# fyv4, Small ribosomal subunit protein mS41, Neurospora crassa

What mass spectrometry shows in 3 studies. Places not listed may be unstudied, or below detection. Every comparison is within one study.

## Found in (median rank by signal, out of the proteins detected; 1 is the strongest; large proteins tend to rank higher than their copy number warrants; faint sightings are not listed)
cultured cells [rank 1200 of 3200 (2 studies, 1200 to 1300)]
mycelium [rank 1600 of 3600 (1 study)]
conidia [rank 1700 of 3600 (1 study)]